NR0B1 – Nuclear receptor subfamily 0 group B member 1, Homo sapiens [P51843]

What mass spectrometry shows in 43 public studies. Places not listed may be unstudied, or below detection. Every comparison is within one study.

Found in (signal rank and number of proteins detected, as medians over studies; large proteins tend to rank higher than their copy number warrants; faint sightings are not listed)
* Ewing sarcoma cells; #320 of 7300 (1 study)
* A673 cells; #1100 of 6300 (1 study)
* OV231 cells; #2000 of 7200 (1 study)
* Ewing sarcoma xenograft tumors (Homo sapiens with Mus musculus); #1900 of 5600 (1 study)
* OV81.2 cells; #2200 of 7200 (1 study)
* H460 cells; #1400 of 3000 (1 study)
* A549-ACE2 cells (Homo sapiens with Severe acute respiratory syndrome-related coronavirus); #2200 of 5700 (1 study)
* A-498 cells; #2500 of 7400 (1 study)
* A549 cells (Homo sapiens with Simian adenovirus Y25 with Severe acute respiratory syndrome coronavirus 2); #2600 of 6400 (1 study)
* A549 cells (Homo sapiens with Influenza A virus); #2800 of 7100 (4 studies, 2300 to 5100)
* HCCLM3 cells; #2600 of 5800 (1 study)
* iPSC-derived podocytes; #2200 of 3400 (1 study)
* A549 cells; #3200 of 6500 (17 studies, middle half 2600 to 4500)
* A549-ACE2 cells; #3100 of 6000 (2 studies, 1800 to 4300)
* A549-ACE2 cells (Homo sapiens with Severe acute respiratory syndrome coronavirus 2); #3300 of 6000 (2 studies, 2200 to 4300)
* A549 cells (Homo sapiens with Influenza B virus); #3300 of 5300 (1 study)
* pancreatic islets; #3800 of 6900 (1 study)
* U-87 MG cells; #4500 of 7900 (2 studies, 4100 to 4900)
* NCI-H2030 cells; #4200 of 6500 (2 studies, 3500 to 4800)
* SK-N-BE(2) cells; #4100 of 6000 (1 study)
* lung; #5100 of 8800 (1 study)
* U2OS cells; #5500 of 8000 (1 study)

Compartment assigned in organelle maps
* nucleus; NCI-H727 cells

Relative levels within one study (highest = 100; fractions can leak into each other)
* bone cancer cell lines 100, kidney cancer cell lines 3, liver cancer cell lines 2, skin cancer cell lines 2, down to urinary tract cancer cells 1

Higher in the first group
* tubercidin vs DMSO, SARS-CoV infected, in human A549-ACE2 cells: 1.7-fold (n=4)
* tubercidin vs DMSO, SARS-CoV-2 infected, in human A549-ACE2 cells: 2-fold (n=4)
* day 4 of differentiation vs day 0 iPSCs, in human Ff-I01 iPSCs differentiated into hepatocyte-like cells in 2D culture: 14-fold (n=2)
* day 7 of differentiation vs day 0 iPSCs, in human Ff-I01 iPSCs differentiated into hepatocyte-like cells in 2D culture: 25-fold (n=3)
* day 9 of differentiation vs day 0 iPSCs, in human Ff-I01 iPSCs differentiated into hepatocyte-like cells in 2D culture: 9-fold (n=3)
* day 11 of differentiation vs day 0 iPSCs, in human Ff-I01 iPSCs differentiated into hepatocyte-like cells in 2D culture: 3-fold (n=3)
* large cell neuroendocrine carcinoma vs adenocarcinoma, in early-stage non-small cell lung cancer tumours: 2-fold (n=10)
* differentiation for 10 days vs undifferentiated, wild type, in human SH-SY5Y neuroblastoma cells: 3.3-fold (n=3)

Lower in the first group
* dexamethasone (1 µM, 48 h) vs untreated, in human A549 lung adenocarcinoma cells: 5.9-fold (n=4)
* TGFB1 (10 ng/mL, 48 h) vs untreated, in human HCCLM3 hepatocellular carcinoma cells: 2.5-fold (n=3)
* wheldone (1 µM, 24 h) vs DMSO, in human OV231 ovarian cancer cells: 1.7-fold (n=3)

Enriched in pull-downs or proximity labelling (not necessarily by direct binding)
* myc-BirA*-TLE1 proximity labelling vs myc-BirA* alone, in streptavidin pull-downs from human U2OS cells expressing myc-BirA* constructs: quantified only in TLE1 bait (n=2)
* myc-BirA*-TLE3 proximity labelling vs myc-BirA* alone, in streptavidin pull-downs from human U2OS cells expressing myc-BirA* constructs: quantified only in TLE3 bait (n=2)

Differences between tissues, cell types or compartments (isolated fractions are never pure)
* islets vs exocrine tissue, non-pregnant, in Homo sapiens: quantified only in islet control (n=6)